Cricetulus griseus Heat shock protein Hsp20 containing protein (H671_4g13227) [A0A061I4R8]

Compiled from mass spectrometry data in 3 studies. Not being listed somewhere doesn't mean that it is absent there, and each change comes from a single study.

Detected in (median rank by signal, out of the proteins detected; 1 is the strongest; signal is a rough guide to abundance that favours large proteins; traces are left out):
- CHO-K1 cells; no. 48 of 820 (2 studies, 34 to 63)
- CHO cells; no. 600 of 1100 (1 study)

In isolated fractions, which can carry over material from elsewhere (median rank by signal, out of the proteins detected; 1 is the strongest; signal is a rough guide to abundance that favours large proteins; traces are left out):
- CHO-K1 cells, microvesicles; no. 13 of 300 (1 study)
- CHO-K1 cells, extracellular vesicles; no. 51 of 280 (1 study)

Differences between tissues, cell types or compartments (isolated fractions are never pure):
- Cricetulus griseus CHO-K1 cells | small extracellular vesicles vs microvesicles, logarithmic phase | 4.3× lower (n=2)